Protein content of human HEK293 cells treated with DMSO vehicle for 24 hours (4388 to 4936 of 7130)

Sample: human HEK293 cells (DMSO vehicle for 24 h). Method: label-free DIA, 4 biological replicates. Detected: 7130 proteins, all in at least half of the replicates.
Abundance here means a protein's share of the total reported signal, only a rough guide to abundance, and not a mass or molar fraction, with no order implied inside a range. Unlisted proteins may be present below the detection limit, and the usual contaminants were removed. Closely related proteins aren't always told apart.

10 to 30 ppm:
Phosphatidylserine lipase ABHD16A (ABHD16A); Tyrosine-protein kinase ABL2 (ABL2/ABL1); Active breakpoint cluster region-related protein (ABR); Activator of basal transcription 1 (ABT1); Arf-GAP with coiled-coil, ANK repeat and PH domain-containing protein 2 (ACAP2); Acetyl-coenzyme A synthetase, cytoplasmic (ACSS2); Actin maturation protease (ACTMAP); Actin-related protein 5 (ACTR5); ADP-dependent glucokinase (ADPGK); AF4/FMR2 family member 4 (AFF4); ATPase family gene 2 protein homolog B (AFG2B); Glycogen debranching enzyme (AGL); Adenosylhomocysteinase 3 (AHCYL2); RAC-alpha serine/threonine-protein kinase (AKT1); 5-aminolevulinate synthase, non-specific, mitochondrial (ALAS1); Aldehyde dehydrogenase family 16 member A1 (ALDH16A1); Retinal dehydrogenase 2 (ALDH1A2); UDP-N-acetylglucosamine transferase subunit ALG14 (ALG14).
DNA oxidative demethylase ALKBH2 (ALKBH2); Anaphase-promoting complex subunit 1 (ANAPC1); Anaphase-promoting complex subunit 5 (ANAPC5); Ankyrin repeat domain-containing protein 46 (ANKRD46); Serine/threonine-protein phosphatase 6 regulatory ankyrin repeat subunit C (ANKRD52); Anoctamin-10 (ANO10); DNA-(apurinic or apyrimidinic site) endonuclease 2 (APEX2); Amyloid beta precursor like protein 2 (APLP2); DCC-interacting protein 13-beta (APPL2); Rho guanine nucleotide exchange factor 18 (ARHGEF18); AT-rich interactive domain-containing protein 1B (ARID1B); Protein ARK2N (ARK2N); ADP-ribosylation factor-like protein 5B (ARL5B); Armadillo repeat-containing protein 8 (ARMC8); Armadillo-like helical domain-containing protein 3 (ARMH3); Activating transcription factor 7-interacting protein 1 (ATF7IP); Autophagy-related protein 13 (ATG13); Autophagy-related protein 2 homolog B (ATG2B).
Autophagy protein 5 (ATG5); Phospholipid-transporting ATPase IG (ATP11C); Plasma membrane calcium-transporting ATPase 4 (ATP2B4); Aurora kinase A (AURKA); Beta-1,3-glucosyltransferase (B3GLCT); Bcl2-associated agonist of cell death (BAD); BAG family molecular chaperone regulator 4 (BAG4); Bcl-2 homologous antagonist/killer (BAK1); Protein BANP (BANP); Breast cancer anti-estrogen resistance protein 1 (BCAR1); 2-oxoisovalerate dehydrogenase subunit beta, mitochondrial (BCKDHB); BCL-6 corepressor (BCOR); BCL-6 corepressor-like protein 1 (BCORL1); BEN domain-containing protein 3 (BEND3); Baculoviral IAP repeat-containing protein 2 (BIRC2); Biogenesis of lysosome-related organelles complex 1 subunit 1 (BLOC1S1); Biogenesis of lysosome-related organelles complex 1 subunit 4 (BLOC1S4); Ribosome biogenesis protein BMS1 homolog (BMS1).
BLOC-1-related complex subunit 5 (BORCS5); Bromodomain-containing protein 3 (BRD3); Bromodomain-containing protein 8 (BRD8); Protein BUD31 homolog (BUD31); UPF0547 protein C16orf87 (C16orf87); Uncharacterized protein C3orf38 (C3orf38); Calcium-binding and coiled-coil domain-containing protein 2 (CALCOCO2); Calmodulin-lysine N-methyltransferase (CAMKMT); Cullin-associated NEDD8-dissociated protein 2 (CAND2); Soluble calcium-activated nucleotidase 1 (CANT1); E3 SUMO-protein ligase CBX4 (CBX4); Coiled-coil domain-containing protein 174 (CCDC174); Cyclin-C (CCNC); Cell division cycle protein 16 homolog (CDC16); CDKN2A-interacting protein (CDKN2AIP); Chromodomain Y-like protein (CDYL); Centromere-associated protein E (CENPE); Centromere protein S (CENPS).
Centrosomal protein of 97 kDa (CEP97); Ceramide synthase 6 (CERS6); Choline kinase alpha (CHKA); Chromosome transmission fidelity protein 18 homolog (CHTF18); Cytosolic iron-sulfur assembly component 3 (CIAO3); Citron Rho-interacting kinase (CIT); H(+)/Cl(-) exchange transporter 7 (CLCN7); Dual specificity protein kinase CLK2 (CLK2); CCR4-NOT transcription complex subunit 11 (CNOT11); CCR4-NOT transcription complex subunit 6 (CNOT6); CCR4-NOT transcription complex subunit 7 (CNOT7); Protein canopy homolog 4 (CNPY4); Conserved oligomeric Golgi complex subunit 2 (COG2); Conserved oligomeric Golgi complex subunit 3 (COG3); Collagen alpha-1(VI) chain (COL6A1); COMM domain-containing protein 1 (COMMD1); COMM domain-containing protein 10 (COMMD10); COMM domain-containing protein 9 (COMMD9).
Catechol O-methyltransferase domain-containing protein 1 (COMTD1); 2-methoxy-6-polyprenyl-1,4-benzoquinol methylase, mitochondrial (COQ5); Cytochrome c oxidase assembly protein COX16 homolog, mitochondrial (COX16); Cytochrome c oxidase assembly protein COX20, mitochondrial (COX20); Cytoplasmic polyadenylation element-binding protein 2 (CPEB2/CPEB3/CPEB4); Cleavage and polyadenylation specificity factor subunit 4 (CPSF4); Carnitine O-palmitoyltransferase 1, liver isoform (CPT1A); Cysteine-rich PDZ-binding protein (CRIPT); Cystatin-C (CST3); CTD nuclear envelope phosphatase 1 (CTDNEP1); RNA polymerase II subunit A C-terminal domain phosphatase (CTDP1); CUE domain-containing protein 2 (CUEDC2); Homeobox protein cut-like 1 (CUX1); Pre-mRNA-splicing factor CWC25 homolog (CWC25); CXXC-type zinc finger protein 1 (CXXC1); Cytochrome b5 reductase 4 (CYB5R4); DDB1- and CUL4-associated factor 11 (DCAF11); DDB1- and CUL4-associated factor 15 (DCAF15).
Deoxycytidylate deaminase (DCTD); Dynactin subunit 5 (DCTN5); DCN1-like protein 1 (DCUN1D1/DCUN1D2); Sphingolipid delta(4)-desaturase DES1 (DEGS1); DENN domain-containing protein 10 (DENND10/DENND10P1); DENN domain-containing protein 4C (DENND4C); Protein DENND6A (DENND6A); Deubiquitinase DESI2 (DESI2); Microprocessor complex subunit DGCR8 (DGCR8); Deoxyguanosine kinase, mitochondrial (DGUOK); Dihydroorotate dehydrogenase (quinone), mitochondrial (DHODH); Probable ATP-dependent RNA helicase DHX34 (DHX34); Putative ATP-dependent RNA helicase DHX57 (DHX57); Divergent protein kinase domain 1B (DIPK1B); Divergent protein kinase domain 2A (DIPK2A); Disks large homolog 3 (DLG3); Homeobox protein DLX-6 (DLX6); DmX-like protein 1 (DMXL1).
DnaJ homolog subfamily C member 21 (DNAJC21); Dynamin-1 (DNM1); Diphthine methyltransferase (DPH7); Dystrobrevin alpha (DTNA); Dysbindin (DTNBP1); Putative segment polarity protein dishevelled homolog DVL1P1 (DVL1P1/DVL1); Segment polarity protein dishevelled homolog DVL-3 (DVL3/DVL1P1/DVL1); Dynein light chain Tctex-type 1 (DYNLT1); Endothelin-converting enzyme 1 (ECE1); Protein ECT2 (ECT2); EEF1AKMT4-ECE2 readthrough transcript protein (EEF1AKMT4-ECE2/EEF1AKMT4); Eukaryotic elongation factor 2 kinase (EEF2K); EF-hand domain-containing protein D1 (EFHD1); Epidermal growth factor receptor (EGFR); EH domain-binding protein 1 (EHBP1); ELAV-like protein 2 (ELAVL2/ELAVL3/ELAVL4); RNA polymerase II elongation factor ELL (ELL); Engulfment and cell motility protein 2 (ELMO2).
Very long chain fatty acid elongase 4 (ELOVL4); Elongator complex protein 4 (ELP4); Echinoderm microtubule-associated protein-like 2 (EML2); Histone acetyltransferase p300 (EP300); Epiplakin (EPPK1); Epidermal growth factor receptor kinase substrate 8 (EPS8); DNA excision repair protein ERCC-1 (ERCC1); General transcription and DNA repair factor IIH helicase/translocase subunit XPB (ERCC3); ETS domain-containing transcription factor ERF (ERF); Endoplasmic reticulum-Golgi intermediate compartment protein 2 (ERGIC2); Ethanolamine kinase 1 (ETNK1); Acyl-CoA (8-3)-desaturase (FADS1); Protein FAM107B (FAM107B); Protein FAM118B (FAM118B); Glycosaminoglycan xylosylkinase (FAM20B); Protein FAM222B (FAM222B); Protein FAM32A (FAM32A); Protein FAM76B (FAM76B).
Protein FAM8A1 (FAM8A1); Probable fibrosin-1 (FBRS); F-box only protein 28 (FBXO28); F-box only protein 9 (FBXO9); Ferredoxin-2, mitochondrial (FDX2); Tyrosine-protein kinase Fer (FER/FES); Fidgetin-like protein 1 (FIGNL1); FIGNL1-interacting regulator of recombination and mitosis (FIRRM); FK506-binding protein-like (FKBPL); Ketosamine-3-kinase (FN3KRP); Focadhesin (FOCAD); Ferric-chelate reductase 1 (FRRS1); Protein furry homolog-like (FRYL/FRY); 40S small subunit processome assembly factor 1 (FSAF1); tRNA (cytidine(32)/guanosine(34)-2'-O)-methyltransferase (FTSJ1); Tissue alpha-L-fucosidase (FUCA1); N-acetylgalactosaminyltransferase 7 (GALNT7); Glutamine--fructose-6-phosphate aminotransferase [isomerizing] 2 (GFPT2).
ADP-ribosylation factor-binding protein GGA3 (GGA3); Golgi-associated plant pathogenesis-related protein 1 (GLIPR2); Glycosylated lysosomal membrane protein (GLMP); Glucocorticoid modulatory element-binding protein 2 (GMEB2); Guanine nucleotide-binding protein subunit beta-4 (GNB4); Guanine nucleotide-binding protein G(I)/G(S)/G(O) subunit gamma-12 (GNG12); Protein GOLM2 (GOLM2); Golgi phosphoprotein 3 (GOLPH3); Vesicle transport protein GOT1B (GOLT1B); Golgi SNAP receptor complex member 1 (GOSR1); GPALPP motifs-containing protein 1 (GPALPP1); Glycerophosphocholine phosphodiesterase GPCPD1 (GPCPD1); Integral membrane protein GPR180 (GPR180); G-protein coupled receptor-associated sorting protein 2 (GPRASP2); G protein pathway suppressor 2 (GPS2); Phospholipid hydroperoxide glutathione peroxidase GPX4 (GPX4); Growth factor receptor-bound protein 10 (GRB10); Eukaryotic peptide chain release factor GTP-binding subunit ERF3B (GSPT2).
Transcription initiation factor IIA subunit 1 (GTF2A1); General transcription factor IIH subunit 3 (GTF2H3); Beta-glucuronidase (GUSB); Host cell factor 2 (HCFC2); Protein deacetylase HDAC6 (HDAC6); Histone deacetylase 8 (HDAC8); Huntingtin-interacting protein 1-related protein (HIP1R); High mobility group nucleosome-binding domain-containing protein 4 (HMGN4); Homer protein homolog 1 (HOMER1); Homeobox and leucine zipper protein Homez (HOMEZ); Hippocalcin-like protein 1 (HPCAL1); (3R)-3-hydroxyacyl-CoA dehydrogenase (HSD17B8); Heat shock 70 kDa protein 12A (HSPA12A); Protein-S-isoprenylcysteine O-methyltransferase (ICMT); Intraflagellar transport protein 56 (IFT56); Protein ILRUN (ILRUN); Alpha-internexin (INA); Inverted formin-2 (INF2).
INO80 complex subunit C (INO80C); Integrator complex subunit 12 (INTS12); IQ domain-containing protein C (IQCC); Iron-sulfur cluster assembly 1 homolog, mitochondrial (ISCA1); Isochorismatase domain-containing protein 2 (ISOC2); E3 ubiquitin-protein ligase Itchy homolog (ITCH); Integrin alpha-5 (ITGA5); Integrin alpha-6 (ITGA6); Inositol 1,4,5-trisphosphate-gated calcium channel ITPR3 (ITPR3/ITPR2/ITPR1); Intersectin-2 (ITSN2); 2-oxoglutarate and iron-dependent oxygenase JMJD4 (JMJD4); Kelch repeat and BTB domain-containing protein 6 (KBTBD6); E3 ubiquitin-protein ligase KCMF1 (KCMF1); Lysine-specific demethylase 3A (KDM3A); Lysine-specific demethylase 4A (KDM4A); Lysine-specific demethylase 4B (KDM4B); Kelch-like ECH-associated protein 1 (KEAP1); Dyslexia-associated protein KIAA0319-like protein (KIAA0319L).
Uncharacterized protein KIAA2013 (KIAA2013); Kinesin-like protein KIF14 (KIF14); Kinesin-like protein KIF1B (KIF1B); Kinesin-like protein KIF20A (KIF20A); Kinesin heavy chain isoform 5A (KIF5A); Kinesin-associated protein 3 (KIFAP3); Kinesin-like protein KIFC1 (KIFC1); Krueppel-like factor 16 (KLF16); Kelch-like protein 13 (KLHL13); Histone-lysine N-methyltransferase 2D (KMT2D); Keratin, type I cytoskeletal 18 (KRT18); Lethal(3)malignant brain tumor-like protein 3 (L3MBTL3); tRNA wybutosine-synthesizing protein 4 (LCMT2); Leukocyte receptor cluster member 1 (LENG1); LIM domain-containing protein 2 (LIMD2); Limb region 1 protein homolog (LMBR1); Lipoma-preferred partner (LPP); Leucine-rich repeat-containing protein 20 (LRRC20).
Leucine-rich repeat-containing protein 41 (LRRC41); E3 ubiquitin-protein ligase LRSAM1 (LRSAM1); E3 ubiquitin-protein ligase listerin (LTN1); LYR motif-containing protein 4 (LYRM4); LysM and putative peptidoglycan-binding domain-containing protein 1 (LYSMD1/LYSMD2); E3 ubiquitin-protein transferase MAEA (MAEA); Repressor of RNA polymerase III transcription MAF1 homolog (MAF1); Mannosyl-oligosaccharide 1,2-alpha-mannosidase IB (MAN1A2); Alpha-mannosidase 2 (MAN2A1); Dual specificity mitogen-activated protein kinase kinase 7 (MAP2K7); MAP7 domain-containing protein 2 (MAP7D2); Microtubule-associated protein 9 (MAP9); Microtubule-associated protein RP/EB family member 3 (MAPRE3); E3 ubiquitin-protein ligase MARCHF5 (MARCHF5); Meiosis regulator and mRNA stability factor 1 (MARF1); Cell surface glycoprotein MUC18 (MCAM); Induced myeloid leukemia cell differentiation protein Mcl-1 (MCL1); Mitochondrial calcium uniporter regulator 1 (MCUR1).
Methyl-CpG-binding protein 2 (MECP2); Mediator of RNA polymerase II transcription subunit 23 (MED23); Ribosome assembly protein METTL17, mitochondrial (METTL17); Major facilitator superfamily domain-containing protein 10 (MFSD10); Alpha-1,3-mannosyl-glycoprotein 2-beta-N-acetylglucosaminyltransferase (MGAT1); Melanoma inhibitory activity protein 2 (MIA2); MIF4G domain-containing protein (MIF4GD); GATOR2 complex protein MIOS (MIOS); Protein MIS12 homolog (MIS12); Muskelin (MKLN1); MORC family CW-type zinc finger protein 3 (MORC3); M-phase-specific PLK1-interacting protein (MPLKIP); Myosin phosphatase Rho-interacting protein (MPRIP); Mpv17-like protein 2 (MPV17L2); Large ribosomal subunit protein uL2m (MRPL2); Large ribosomal subunit protein uL30m (MRPL30); Large ribosomal subunit protein mL42 (MRPL42); Myocardin-related transcription factor B (MRTFB).
Cytochrome c oxidase subunit 3 (MT-CO3); Metastasis-associated protein MTA3 (MTA3); Methylenetetrahydrofolate reductase (NADPH) (MTHFR); Translation initiation factor IF-3, mitochondrial (MTIF3); Myosin light chain 6B (MYL6B); N-alpha-acetyltransferase 16, NatA auxiliary subunit (NAA16); NGFI-A-binding protein 2 (NAB2); Nuclear prelamin A recognition factor (NARF); Nuclear receptor corepressor 2 (NCOR2); Natural cytotoxicity triggering receptor 3 ligand 1 (NCR3LG1); NADH dehydrogenase [ubiquinone] 1 alpha subcomplex subunit 3 (NDUFA3); Arginine-hydroxylase NDUFAF5, mitochondrial (NDUFAF5); NADH dehydrogenase [ubiquinone] flavoprotein 3, mitochondrial (NDUFV3); E3 ubiquitin-protein ligase NEDD4 (NEDD4); Serine/threonine-protein kinase Nek3 (NEK3); Nucleolus and neural progenitor protein (NEPRO); Neurofibromin (NF1); NFATC2-interacting protein (NFATC2IP).
Nuclear factor NF-kappa-B p100 subunit (NFKB2); NF-kappa-B inhibitor beta (NFKBIB); NF-X1-type zinc finger protein NFXL1 (NFXL1); Non-homologous end-joining factor 1 (NHEJ1); Uncharacterized protein NKAPD1 (NKAPD1); NF-kappa-B inhibitor-interacting Ras-like protein 2 (NKIRAS2); NmrA-like family domain-containing protein 1 (NMRAL1); Nucleolar protein 8 (NOL8); Nucleolar protein 9 (NOP9); Nuclear receptor subfamily 2 group C member 2 (NR2C2); Glucocorticoid receptor (NR3C1); Nuclear exosome regulator NRDE2 (NRDE2); Histone-lysine N-methyltransferase NSD2 (NSD2); Histone-lysine N-methyltransferase NSD3 (NSD3); Non-structural maintenance of chromosomes element 1 homolog (NSMCE1); E3 SUMO-protein ligase NSE2 (NSMCE2); Nuclear speckle splicing regulatory protein 1 (NSRP1); tRNA (cytosine(72)-C(5))-methyltransferase NSUN6 (NSUN6).
Diphosphoinositol polyphosphate phosphohydrolase NUDT4B (NUDT4B); FMR1-interacting protein NUFIP1 (NUFIP1); ADP-ribose glycohydrolase OARD1 (OARD1); Obscurin-like protein 1 (OBSL1); Protein odr-4 homolog (ODR4); Metalloendopeptidase OMA1, mitochondrial (OMA1); Oxysterol-binding protein-related protein 6 (OSBPL6); tRNA N6-adenosine threonylcarbamoyltransferase, mitochondrial (OSGEPL1); Oxidoreductase NAD-binding domain-containing protein 1 (OXNAD1); 3-oxoacyl-[acyl-carrier-protein] synthase, mitochondrial (OXSM); Proton-activated chloride channel (PACC1); Phosphofurin acidic cluster sorting protein 1 (PACS1); PAXIP1-associated glutamate-rich protein 1 (PAGR1); Serine/threonine-protein kinase PAK 1 (PAK1); Partitioning defective 3 homolog (PARD3); Poly(ADP-ribose) glycohydrolase (PARG); POZ-, AT hook-, and zinc finger-containing protein 1 (PATZ1); PAX-interacting protein 1 (PAXIP1).
Pre-B-cell leukemia transcription factor 1 (PBX1); Polycomb group RING finger protein 3 (PCGF3); mRNA (2'-O-methyladenosine-N(6)-)-methyltransferase (PCIF1); Pericentriolar material 1 protein (PCM1); Phosphatidylcholine transfer protein (PCTP); Prenylcysteine oxidase 1-like (PCYOX1L); PDZ domain-containing protein 11 (PDZD11); Peroxisomal membrane protein PEX16 (PEX16); Phytanoyl-CoA dioxygenase domain-containing protein 1 (PHYHD1); Phosphatidylinositol 4-kinase type 2-alpha (PI4K2A); Progesterone-induced-blocking factor 1 (PIBF1); E3 ubiquitin-protein ligase Praja-2 (PJA2); Homeobox protein PKNOX1 (PKNOX1); Pleckstrin homology domain-containing family A member 3 (PLEKHA3); Pleckstrin homology domain-containing family A member 5 (PLEKHA5); Plexin-B2 (PLXNB2); Protein O-glucosyltransferase 1 (POGLUT1); Protein phosphatase 1H (PPM1H).
Neurabin-2 (PPP1R9B); Serine/threonine-protein phosphatase 2A catalytic subunit beta isoform (PPP2CB); Serine/threonine-protein phosphatase 2A 56 kDa regulatory subunit epsilon isoform (PPP2R5E); Serine/threonine-protein phosphatase 4 regulatory subunit 3B (PPP4R3B); Serine/threonine-protein phosphatase 6 regulatory subunit 2 (PPP6R2); 5'-AMP-activated protein kinase subunit beta-1 (PRKAB1); Protein kinase C alpha type (PRKCA); Protein kinase C iota type (PRKCI); PRKR-interacting protein 1 (PRKRIP1); Protein arginine N-methyltransferase 7 (PRMT7); Proline/serine-rich coiled-coil protein 1 (PSRC1); Tyrosine-protein phosphatase non-receptor type 9 (PTPN9); Poliovirus receptor (PVR); Paxillin (PXN); Pyridine nucleotide-disulfide oxidoreductase domain-containing protein 1 (PYROXD1); Ras-related protein Rab-28 (RAB28); Rac GTPase-activating protein 1 (RACGAP1); DNA repair protein RAD51 homolog 1 (RAD51).
Helicase ARIP4 (RAD54L2); RAF proto-oncogene serine/threonine-protein kinase (RAF1); Ral GTPase-activating protein subunit alpha-1 (RALGAPA1); RNA guanine-N7 methyltransferase activating subunit (RAMAC); Ran-binding protein 6 (RANBP6); Ras-related protein Rap-2b (RAP2B); Probable arginine--tRNA ligase, mitochondrial (RARS2); Ras GTPase-activating protein 1 (RASA1); RNA-binding protein 38 (RBM38); RNA-binding protein 4B (RBM4B); RNA-binding motif protein, X-linked 2 (RBMX2); Rabenosyn-5 (RBSN); RCC1 domain-containing protein 1 (RCCD1); ATP-dependent DNA helicase Q4 (RECQL4); Receptor expression-enhancing protein 6 (REEP6); Rhomboid domain-containing protein 2 (RHBDD2); Rapamycin-insensitive companion of mTOR (RICTOR); Serine/threonine-protein kinase RIO3 (RIOK3).
Zinc finger protein Rlf (RLF); E3 ubiquitin-protein ligase RNF185 (RNF185); RNA polymerase II-associated protein 1 (RPAP1); Ribosome production factor 1 (RPF1); Ribonucleoside-diphosphate reductase subunit M2 B (RRM2B); U3 small nucleolar RNA-interacting protein 2 (RRP9); Lysine-specific demethylase RSBN1L (RSBN1L); Serine/Arginine-related protein 53 (RSRC1); Protein RUFY3 (RUFY3); Histone deacetylase complex subunit SAP30L (SAP30L); Spindle assembly abnormal protein 6 homolog (SASS6); Myotubularin-related protein 5 (SBF1); SEC14-like protein 1 (SEC14L1); Methanethiol oxidase (SELENBP1); Neuronal-specific septin-3 (SEPTIN3); Histone-lysine N-methyltransferase SETDB1 (SETDB1); SAGA-associated factor 29 (SGF29); Sphingosine-1-phosphate phosphatase 1 (SGPP1).
SH2B adapter protein 1 (SH2B1); SHC-transforming protein 1 (SHC1); E3 ubiquitin-protein ligase SHPRH (SHPRH); Suppressor of IKBKE 1 (SIKE1); Nucleotide exchange factor SIL1 (SIL1); SKA complex subunit 1 (SKA1); Spindle and kinetochore-associated protein 2 (SKA2); SLAIN motif-containing protein 2 (SLAIN2); Proton-coupled zinc antiporter SLC30A1 (SLC30A1); Zinc transporter ZIP1 (SLC39A1); Solute carrier family 52, riboflavin transporter, member 2 (SLC52A2/SLC52A1); Probable RNA polymerase II nuclear localization protein SLC7A6OS (SLC7A6OS); SLIT and NTRK-like protein 5 (SLITRK5); Sarcolemmal membrane-associated protein (SLMAP); Small integral membrane protein 13 (SMIM13); Small integral membrane protein 20 (SMIM20); Small integral membrane protein 8 (SMIM8); Survival motor neuron protein (SMN1).
SNARE-associated protein Snapin (SNAPIN); U4/U6.U5 small nuclear ribonucleoprotein 27 kDa protein (SNRNP27); Sorting nexin-7 (SNX7); SPATS2-like protein (SPATS2L); Kinetochore protein Spc24 (SPC24); Spindlin-1 (SPIN1); Spectrin beta chain, non-erythrocytic 2 (SPTBN2); Squalene monooxygenase (SQLE); Sequestosome-1 (SQSTM1); Serum response factor-binding protein 1 (SRFBP1); Serine racemase (SRR); Cohesin subunit SA-1 (STAG1); Signal transducing adapter molecule 2 (STAM2); Signal transducer and activator of transcription 5B (STAT5B); Serine/threonine-protein kinase 3 (STK3); Syntaxin-10 (STX10); STAGA complex 65 subunit gamma (SUPT7L); Nesprin-2 (SYNE2).
Transcriptional adapter 1 (TADA1); Transcription initiation factor TFIID subunit 10 (TAF10); Transcription initiation factor TFIID subunit 12 (TAF12); Serine/threonine-protein kinase TAO3 (TAOK3); tRNA (guanosine(18)-2'-O)-methyltransferase TARBP1 (TARBP1); RISC-loading complex subunit TARBP2 (TARBP2); Tubulin-specific chaperone cofactor E-like protein (TBCEL); TATA box-binding protein-like 1 (TBPL1); Transcription elongation factor A protein-like 1 (TCEAL1); Tubulin epsilon and delta complex protein 1 (TEDC1); Trimethylguanosine synthase (TGS1); THAP domain-containing protein 11 (THAP11); TLC domain-containing protein 3A (TLCD3A); TLC domain-containing protein 4 (TLCD4); Protein TMED8 (TMED8); Complex I assembly factor TMEM126B, mitochondrial (TMEM126B); Transmembrane protein 14C (TMEM14C); Transmembrane protein 237 (TMEM237).
Transmembrane protein 87A (TMEM87A); Trimethyllysine dioxygenase, mitochondrial (TMLHE); TNFAIP3-interacting protein 1 (TNIP1); Tonsoku-like protein (TONSL); DNA topoisomerase 3-beta-1 (TOP3B); Torsin-1B (TOR1B); Quinone oxidoreductase PIG3 (TP53I3); Trafficking protein particle complex subunit 13 (TRAPPC13); E3 ubiquitin-protein ligase TRIM11 (TRIM11); Thyroid receptor-interacting protein 11 (TRIP11); Tuberin (TSC2); tRNA-splicing endonuclease subunit Sen54 (TSEN54); Pre-rRNA-processing protein TSR2 homolog (TSR2); E3 ubiquitin-protein ligase TTC3 (TTC3); Tetratricopeptide repeat protein 39C (TTC39C); Gamma-tubulin complex component 4 (TUBGCP4); Gamma-tubulin complex component 6 (TUBGCP6); Thioredoxin-like protein 4B (TXNL4B).
Non-receptor tyrosine-protein kinase TYK2 (TYK2); Peroxisomal leader peptide-processing protease (TYSND1); UbiA prenyltransferase domain-containing protein 1 (UBIAD1); Ubiquitin-like protein 7 (UBL7); Upstream-binding protein 1 (UBP1); E3 ubiquitin-protein ligase UBR1 (UBR1); E3 ubiquitin-protein ligase UBR2 (UBR2); UBX domain-containing protein 6 (UBXN6); Uridine-cytidine kinase-like 1 (UCKL1); 2-hydroxyacylsphingosine 1-beta-galactosyltransferase (UGT8); Ubiquitin carboxyl-terminal hydrolase 1 (USP1); Ubiquitin carboxyl-terminal hydrolase 3 (USP3); Ubiquitin carboxyl-terminal hydrolase 33 (USP33); U3 small nucleolar RNA-associated protein 15 homolog (UTP15); Vacuole membrane protein 1 (VMP1); Intermembrane lipid transfer protein VPS13A (VPS13A); Vacuolar protein sorting-associated protein 26C (VPS26C); Vam6/Vps39-like protein (VPS39).
Vacuolar protein sorting-associated protein 72 homolog (VPS72); Serine/threonine-protein kinase VRK2 (VRK2); Vesicle transport through interaction with t-SNAREs homolog 1A (VTI1A); WW domain-containing adapter protein with coiled-coil (WAC); Tryptophan--tRNA ligase, mitochondrial (WARS2); WASH complex subunit 3 (WASHC3); WASH complex subunit 4 (WASHC4); WD repeat-containing protein 81 (WDR81); WD repeat-containing protein 89 (WDR89); WD repeat-containing protein 91 (WDR91); Wolframin (WFS1); WAS/WASL-interacting protein family member 2 (WIPF2); DNA repair protein complementing XP-A cells (XPA); DNA repair protein complementing XP-C cells (XPC); 5'-3' exoribonuclease 1 (XRN1); YY1-associated factor 2 (YAF2); Endoribonuclease YbeY (YBEY); YEATS domain-containing protein 4 (YEATS4).
Protein YIPF6 (YIPF6); Protein yippee-like 5 (YPEL5); E3 SUMO-protein ligase ZBED1 (ZBED1); Zinc finger CCCH domain-containing protein 7A (ZC3H7A); Zinc finger CCCH domain-containing protein 7B (ZC3H7B); Zinc finger CCHC domain-containing protein 17 (ZCCHC17); Zinc finger CCHC-type and RNA-binding motif-containing protein 1 (ZCRB1); Palmitoyltransferase ZDHHC6 (ZDHHC6); AN1-type zinc finger protein 5 (ZFAND5); AN1-type zinc finger protein 6 (ZFAND6); Abscission/NoCut checkpoint regulator (ZFYVE19); Zinc finger CCCH-type with G patch domain-containing protein (ZGPAT); Zinc finger MYM-type protein 2 (ZMYM2); Zinc finger MYM-type protein 3 (ZMYM3); MYND-type zinc finger-containing chromatin reader ZMYND8 (ZMYND8); Zinc finger protein 148 (ZNF148); Zinc finger protein 280C (ZNF280C); Zinc finger protein 486 (ZNF486/ZNF92/ZNF43/…).
Zinc finger protein 503 (ZNF503); Zinc finger protein 512B (ZNF512B); Zinc finger protein 580 (ZNF580); Zinc finger protein 609 (ZNF609); Zinc finger protein 629 (ZNF629); Zinc finger protein 687 (ZNF687); Zinc finger protein 830 (ZNF830); Zinc finger HIT domain-containing protein 1 (ZNHIT1); Zinc finger ZZ-type and EF-hand domain-containing protein 1 (ZZEF1).